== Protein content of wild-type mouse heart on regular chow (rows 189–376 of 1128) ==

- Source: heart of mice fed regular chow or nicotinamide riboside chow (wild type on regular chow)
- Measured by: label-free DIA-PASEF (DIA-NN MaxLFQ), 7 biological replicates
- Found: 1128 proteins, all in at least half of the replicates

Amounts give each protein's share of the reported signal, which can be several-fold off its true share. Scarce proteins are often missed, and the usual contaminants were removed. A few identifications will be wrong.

gene	name	abundance (%)	detected in
Akr1b1	Aldo-keto reductase family 1 member B1	0.078	7/7
Arf5/Arf3/Arf1	ADP-ribosylation factor 5	0.078	4/7
Gatd3	Glutamine amidotransferase-like class 1 domain-containing protein 3, mitochondrial	0.077	7/7
Aldh6a1	Methylmalonate-semialdehyde/malonate-semialdehyde dehydrogenase [acylating], mitochondrial	0.077	7/7
Cisd1	CDGSH iron-sulfur domain-containing protein 1	0.076	7/7
Pdlim5	PDZ and LIM domain protein 5	0.076	7/7
Ndufb6	NADH dehydrogenase [ubiquinone] 1 beta subcomplex subunit 6	0.076	7/7
Itgb1	Integrin beta-1	0.075	7/7
Gc	Vitamin D-binding protein	0.075	7/7
Rps13	Small ribosomal subunit protein uS15	0.075	7/7
Fkbp1a	Peptidyl-prolyl cis-trans isomerase FKBP1A	0.075	7/7
Lgals1	Galectin-1	0.074	7/7
Cav1	Caveolin-1	0.074	7/7
Afm	Afamin	0.073	7/7
Ndufa5	NADH dehydrogenase [ubiquinone] 1 alpha subcomplex subunit 5	0.073	7/7
Ak3	GTP:AMP phosphotransferase AK3, mitochondrial	0.073	7/7
Fga	Fibrinogen alpha chain	0.073	7/7
S100a6	Protein S100-A6	0.073	7/7
Pdhb	Pyruvate dehydrogenase E1 component subunit beta, mitochondrial	0.072	7/7
Hadh	Hydroxyacyl-coenzyme A dehydrogenase, mitochondrial	0.072	7/7
Dstn	Destrin	0.072	7/7
Ndufs3	NADH dehydrogenase [ubiquinone] iron-sulfur protein 3, mitochondrial	0.071	7/7
Anxa6	Annexin A6	0.071	6/7
Acat1	Acetyl-CoA acetyltransferase, mitochondrial	0.071	7/7
Mrrf	Ribosome-recycling factor, mitochondrial	0.069	7/7
Des	Desmin	0.069	7/7
Tnnt3	Troponin T, fast skeletal muscle	0.069	7/7
Acadvl	Very long-chain specific acyl-CoA dehydrogenase, mitochondrial	0.069	7/7
Gstm1	Glutathione S-transferase Mu 1	0.069	7/7
Gsta4	Glutathione S-transferase A4	0.068	7/7
Echs1	Enoyl-CoA hydratase, mitochondrial	0.068	7/7
Ube2l3	Ubiquitin-conjugating enzyme E2 L3	0.067	7/7
Fgg	Fibrinogen gamma chain	0.066	7/7
Tufm	Elongation factor Tu, mitochondrial	0.066	7/7
Dag1	Dystroglycan 1	0.066	7/7
Capg	Macrophage-capping protein	0.066	4/7
Ndufs7	NADH dehydrogenase [ubiquinone] iron-sulfur protein 7, mitochondrial	0.065	7/7
Prdx6	Peroxiredoxin-6	0.065	7/7
Cltb	Clathrin light chain B	0.064	7/7
Timm10	Mitochondrial import inner membrane translocase subunit Tim10	0.064	7/7
S100a13	Protein S100-A13	0.064	7/7
Ndufb3	NADH dehydrogenase [ubiquinone] 1 beta subcomplex subunit 3	0.064	7/7
Uqcr10	Cytochrome b-c1 complex subunit 9	0.064	7/7
Ndufs2	NADH dehydrogenase [ubiquinone] iron-sulfur protein 2, mitochondrial	0.063	7/7
Eno1	Alpha-enolase	0.063	7/7
Ndufs1	NADH-ubiquinone oxidoreductase 75 kDa subunit, mitochondrial	0.062	7/7
Dlat	Dihydrolipoyllysine-residue acetyltransferase component of pyruvate dehydrogenase complex, mitochondrial	0.062	7/7
Atp5mk	ATP synthase F(0) complex subunit k, mitochondrial	0.062	7/7
Tagln2	Transgelin-2	0.061	7/7
Acyp2	Acylphosphatase-2	0.061	7/7
Hibch	3-hydroxyisobutyryl-CoA hydrolase, mitochondrial	0.06	7/7
Apoo	MICOS complex subunit Mic26	0.06	7/7
Timm13	Mitochondrial import inner membrane translocase subunit Tim13	0.06	7/7
Arhgdia	Rho GDP-dissociation inhibitor 1	0.059	7/7
Slmap	Sarcolemmal membrane-associated protein	0.059	7/7
Idh3b	Isocitrate dehydrogenase	0.059	7/7
Lum	Lumican	0.059	7/7
Acad10	Acyl-CoA dehydrogenase family member 10	0.059	7/7
Tmod1	Tropomodulin-1	0.058	7/7
Fxn	Frataxin, mitochondrial	0.057	7/7
Cavin2	Caveolae-associated protein 2	0.057	7/7
Actbl2/Actb/Actg1	Beta-actin-like protein 2	0.057	7/7
Serpinf2	Alpha-2-antiplasmin	0.057	7/7
Ces1b	Carboxylic ester hydrolase	0.057	7/7
Coq8a	Atypical kinase COQ8A, mitochondrial	0.056	7/7
Uqcrc1	Cytochrome b-c1 complex subunit 1, mitochondrial	0.056	7/7
Uqcrq	Cytochrome b-c1 complex subunit 8	0.056	7/7
Txn	Thioredoxin	0.056	7/7
Sucla2	Succinate--CoA ligase [ADP-forming] subunit beta, mitochondrial	0.055	7/7
Ppif	Peptidyl-prolyl cis-trans isomerase F, mitochondrial	0.055	7/7
Sdha	Succinate dehydrogenase [ubiquinone] flavoprotein subunit, mitochondrial	0.055	7/7
Nipsnap2	Protein NipSnap homolog 2	0.055	7/7
Apoe	Apolipoprotein E	0.055	7/7
Atp5if1	ATPase inhibitor, mitochondrial	0.054	7/7
Vim	Vimentin	0.054	7/7
Mrpl12	Large ribosomal subunit protein bL12m	0.054	7/7
Ptms	Parathymosin	0.054	7/7
Bdh1	D-beta-hydroxybutyrate dehydrogenase, mitochondrial	0.053	7/7
Slc25a4	ADP/ATP translocase 1	0.053	7/7
Nppa	Natriuretic peptides A	0.053	5/7
Ndufs8	NADH dehydrogenase [ubiquinone] iron-sulfur protein 8, mitochondrial	0.053	7/7
Fth1	Ferritin heavy chain	0.053	7/7
Apoh	Beta-2-glycoprotein 1	0.053	7/7
Ighg/Ighg2a	Ig gamma-2A chain C region, A allele	0.053	7/7
Fhl2	Four and a half LIM domains protein 2	0.053	6/7
Plg	Plasminogen	0.053	7/7
Park7	Parkinson disease protein 7 homolog	0.052	7/7
Pgk1	Phosphoglycerate kinase 1	0.051	7/7
Cdh2	Cadherin-2	0.05	7/7
Vdac3	Non-selective voltage-gated ion channel VDAC3	0.05	7/7
Tnnc2	Troponin C, skeletal muscle	0.049	7/7
Eif5a	Eukaryotic translation initiation factor 5A-1	0.049	7/7
Hint1	Adenosine 5'-monophosphoramidase HINT1	0.048	7/7
Cfi	Complement factor I	0.047	7/7
Trim72	Tripartite motif-containing protein 72	0.047	6/7
B2m	Beta-2-microglobulin	0.047	7/7
Bpgm	Bisphosphoglycerate mutase	0.047	7/7
Fgb	Fibrinogen beta chain	0.047	7/7
Myl9/Myl12b	Myosin regulatory light polypeptide 9	0.047	7/7
Scp2	Sterol carrier protein 2	0.047	7/7
Arpc5	Actin-related protein 2/3 complex subunit 5	0.046	7/7
Hspa9	Stress-70 protein, mitochondrial	0.045	7/7
Spr	Sepiapterin reductase	0.044	7/7
Txn2	Thioredoxin, mitochondrial	0.044	7/7
Gsn	Gelsolin	0.044	7/7
Ndufb5	NADH dehydrogenase [ubiquinone] 1 beta subcomplex subunit 5, mitochondrial	0.044	7/7
Taldo1	Transaldolase	0.044	7/7
Slc25a11	Mitochondrial 2-oxoglutarate/malate carrier protein	0.044	7/7
Pfn1	Profilin-1	0.043	7/7
Snrpa	U1 small nuclear ribonucleoprotein A	0.043	6/7
Myl6	Myosin light polypeptide 6	0.043	7/7
Cat	Catalase	0.043	7/7
Ppib	Peptidyl-prolyl cis-trans isomerase B	0.043	7/7
Mtres1	Mitochondrial transcription rescue factor 1	0.042	6/7
Rps18	Small ribosomal subunit protein uS13	0.042	7/7
Pdcd5	Programmed cell death protein 5	0.042	7/7
Gstp1/Gstp2	Glutathione S-transferase P 1	0.042	7/7
Ndufa9	NADH dehydrogenase [ubiquinone] 1 alpha subcomplex subunit 9, mitochondrial	0.042	7/7
Fetub	Fetuin-B	0.042	7/7
Gsto1	Glutathione S-transferase omega-1	0.042	7/7
Chchd10	Coiled-coil-helix-coiled-coil-helix domain containing 10	0.042	7/7
Pdia3	Protein disulfide-isomerase A3	0.042	7/7
Rbp4	Retinol-binding protein 4	0.042	7/7
Msrb2	Methionine-R-sulfoxide reductase B2, mitochondrial	0.042	7/7
Mtfp1	Mitochondrial fission process protein 1	0.041	5/7
Pccb	Propionyl-CoA carboxylase beta chain, mitochondrial	0.041	6/7
Selenbp1/Selenbp2	Methanethiol oxidase	0.041	7/7
Aqp1	Aquaporin-1	0.04	7/7
Tpm2	Tropomyosin beta chain	0.04	7/7
Cavin4	Caveolae-associated protein 4	0.04	7/7
Cdh13	Cadherin-13	0.04	7/7
Capns1	Calpain small subunit 1	0.04	7/7
Hspb7	Heat shock protein beta-7	0.04	7/7
Ndrg2	Protein NDRG2	0.039	7/7
Phb2	Prohibitin-2	0.039	7/7
Hnrnpa2b1	Heterogeneous nuclear ribonucleoproteins A2/B1	0.039	7/7
Cfl2	Cofilin-2	0.039	7/7
Hmgb1	High mobility group protein B1	0.039	7/7
Acads	Short-chain specific acyl-CoA dehydrogenase, mitochondrial	0.038	7/7
Pdhx	Pyruvate dehydrogenase protein X component, mitochondrial	0.038	7/7
Coq10a	Coenzyme Q10A	0.038	6/7
Rps3	Small ribosomal subunit protein uS3	0.038	7/7
Nid1	Nidogen-1	0.038	7/7
Lzic	Protein LZIC	0.038	5/7
Ndufb4	NADH dehydrogenase [ubiquinone] 1 beta subcomplex subunit 4	0.038	7/7
Inhca	Inhibitor of carbonic anhydrase	0.038	7/7
S100a10	Protein S100-A10	0.037	7/7
Vcp	Transitional endoplasmic reticulum ATPase	0.037	7/7
Apobec2	C->U-editing enzyme APOBEC-2	0.037	7/7
Auh	Methylglutaconyl-CoA hydratase, mitochondrial	0.037	6/7
Pgm1	Phosphoglucomutase-1	0.036	7/7
Nfu1	NFU1 iron-sulfur cluster scaffold homolog, mitochondrial	0.036	7/7
Cacna2d1	Voltage-dependent calcium channel subunit alpha-2/delta-1	0.036	6/7
Crip2	Cysteine-rich protein 2	0.036	7/7
Atp1b1	Sodium/potassium-transporting ATPase subunit beta-1	0.036	7/7
Rps20	Small ribosomal subunit protein uS10	0.035	7/7
Eef1d	Elongation factor 1-delta	0.035	7/7
Tmed4	Transmembrane emp24 domain-containing protein 4	0.035	6/7
Hsp90ab1	Heat shock protein HSP 90-beta	0.035	7/7
Eif4h	Eukaryotic translation initiation factor 4H	0.034	7/7
Cpt2	Carnitine O-palmitoyltransferase 2, mitochondrial	0.034	6/7
Ube2k	Ubiquitin-conjugating enzyme E2 K	0.034	7/7
Nsfl1c	NSFL1 cofactor p47	0.034	7/7
Apoc1	Apolipoprotein C-I	0.034	7/7
Tagln	Transgelin	0.034	7/7
Lmna	Prelamin-A/C	0.033	7/7
Pfdn1	Prefoldin subunit 1	0.033	7/7
Vcl	Vinculin	0.033	7/7
Gpx1	Glutathione peroxidase 1	0.033	7/7
Chchd2	Coiled-coil-helix-coiled-coil-helix domain-containing protein 2	0.033	7/7
Mrpl41	Large ribosomal subunit protein mL41	0.033	7/7
Glod4	Glyoxalase domain-containing protein 4	0.033	7/7
Csrp1	Cysteine and glycine-rich protein 1	0.033	7/7
Oxct1	Succinyl-CoA:3-ketoacid coenzyme A transferase 1, mitochondrial	0.033	7/7
Atox1	Copper transport protein ATOX1	0.032	7/7
Ndufa10	NADH dehydrogenase [ubiquinone] 1 alpha subcomplex subunit 10, mitochondrial	0.032	7/7
Lama2	Laminin subunit alpha-2	0.032	7/7
Yap1	Transcriptional coactivator YAP1	0.032	5/7
Hspb2	Heat shock protein beta-2	0.032	7/7
Mlip	Muscular LMNA-interacting protein	0.032	7/7
Arf3/Arf1	ADP-ribosylation factor 3	0.032	7/7
Tpt1	Translationally-controlled tumor protein	0.032	7/7
Calu	Calumenin	0.032	7/7
Slc4a1	Band 3 anion transport protein	0.032	7/7
Ndufv1	NADH dehydrogenase [ubiquinone] flavoprotein 1, mitochondrial	0.031	7/7
Tfam	Transcription factor A, mitochondrial	0.031	7/7
Ube2n	Ubiquitin-conjugating enzyme E2 N	0.031	7/7
Micos10	MICOS complex subunit Mic10	0.031	6/7